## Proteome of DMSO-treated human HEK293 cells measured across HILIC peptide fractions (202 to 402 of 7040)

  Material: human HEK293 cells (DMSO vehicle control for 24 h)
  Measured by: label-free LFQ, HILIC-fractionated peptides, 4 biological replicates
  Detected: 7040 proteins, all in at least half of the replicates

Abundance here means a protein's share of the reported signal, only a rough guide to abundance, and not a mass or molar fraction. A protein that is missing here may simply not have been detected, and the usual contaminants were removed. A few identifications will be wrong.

rank	symbol	amount (ppm)
202	TKT	950
203	HNRNPF	950
204	PEBP1	940
205	HNRNPL	940
206	LCP1	930
207	TUBB8	930
208	PCBP1	930
209	FABP5	930
210	SET	930
211	NASP	930
212	EIF4B	930
213	RPL27A	930
214	RPS24	920
215	RPL4	920
216	KHDRBS1	920
217	PCNA	920
218	RPS12	920
219	RBM3	910
220	PPP2R1A	910
221	EZR	910
222	ANXA5	910
223	CLIC1	910
224	RPL31	910
225	PABPC1	910
226	FKBP4	900
227	OTUB1	900
228	TALDO1	890
229	TPM4	890
230	RPL28	890
231	ARHGDIA	890
232	RPS8	880
233	RPL13A	880
234	UBE2N	880
235	YARS1	860
236	STMN1	860
237	RPS11	860
238	EIF4H	860
239	H3-7	850
240	RPL3	850
241	PSMD7	850
242	PDHB	850
243	OLA1	850
244	APRT	840
245	RPN1	840
246	SFN	840
247	CS	840
248	CYB5R3	840
249	PRDX6	840
250	PGD	830
251	RAP1B/RAP1BL	820
252	ACLY	820
253	EIF4G1	820
254	ACAT1	810
255	RTRAF	810
256	AHCY	810
257	EWSR1	810
258	PDIA3	800
259	EIF3I	800
260	RPL23	800
261	SNRPA	800
262	FEN1	800
263	BTF3	800
264	TAGLN2	790
265	CBX3	790
266	NUDT5	790
267	RPL10A	790
268	LMNB1	780
269	RPS17	780
270	MDH1	770
271	NAP1L1	770
272	YWHAH	770
273	RPL30	770
274	DDX3X	770
275	GANAB	770
276	SF3B2	770
277	VCP	760
278	SHMT2	760
279	SLC25A3	760
280	EIF3M	750
281	RSL1D1	750
282	HMGA1	750
283	RPL19	750
284	RPL24	750
285	CSTB	740
286	DDB1	740
287	TMPO	740
288	DYNC1H1	730
289	SRSF1	730
290	EPB41L2	730
291	GDI2	720
292	CALM3/CALM2/CALM1	720
293	ATP5IF1	720
294	NUDC	720
295	TARS1	710
296	SNRPD1	710
297	MTHFD1	710
298	PPP1CA	700
299	MYBBP1A	700
300	API5	700
301	CHD2	700
302	HNRNPA0	700
303	PRDX5	690
304	EIF4A3	680
305	PPIF	680
306	C1QBP	670
307	RBBP4	660
308	PDLIM1	660
309	ACAT2	660
310	ATIC	650
311	PIN4	650
312	RPL35	650
313	RPS27	640
314	SERPINH1	640
315	PRPF19	640
316	U2AF1	630
317	EIF1	630
318	LRPPRC	630
319	RPL35A	630
320	TCOF1	630
321	EIF3G	630
322	DDX18	630
323	ATP1A1	620
324	VDAC3	620
325	CAPZA1	620
326	FUBP1	620
327	TUBB2B	620
328	HPRT1	620
329	RPS6	620
330	SRSF7	620
331	RACK1	620
332	PRDX4	610
333	RRM1	610
334	HMGN2	610
335	IGF2BP1	600
336	PSMA5	600
337	FUS	600
338	GRPEL1	590
339	RPL14	590
340	EIF3A	590
341	SRP14	590
342	CAND1	590
343	TMEM109	580
344	NACA	580
345	SRSF6	580
346	RNH1	580
347	PSMD2	580
348	EIF3B	580
349	RPL10	580
350	TRAP1	580
351	NEDD8	570
352	P4HB	570
353	ETFB	570
354	ANP32A	570
355	PHGDH	560
356	RPL26	560
357	ISOC2	560
358	RPS21	560
359	PHB2	560
360	MAT2A	560
361	MCM5	550
362	JPT1	550
363	CYB5B	550
364	SALL2	550
365	MCM3	540
366	ACTN4	540
367	RPL7A	540
368	GSTO1	540
369	NOLC1	540
370	AHSA1	540
371	CAPRIN1	540
372	SNRNP200	530
373	CLIC4	530
374	ALDH18A1	530
375	YWHAB	530
376	PSMD11	530
377	EIF1AX/EIF1AY	530
378	MCM7	530
379	PRKDC	520
380	SCO1	520
381	RPL9	520
382	COX4I1	520
383	PGRMC1	510
384	SNRPD3	510
385	LMNA	510
386	COX5B	510
387	EFTUD2	510
388	TRA2B	510
389	GLUD1	510
390	NAP1L4	510
391	CPNE3	510
392	DDX1	510
393	SNRPD2	510
394	SF3B1	500
395	FSCN1	500
396	SLC25A6	500
397	SF3A1	500
398	DEK	500
399	SNRNP70	500
400	RAB10	500
401	SND1	500
402	EIF3H	500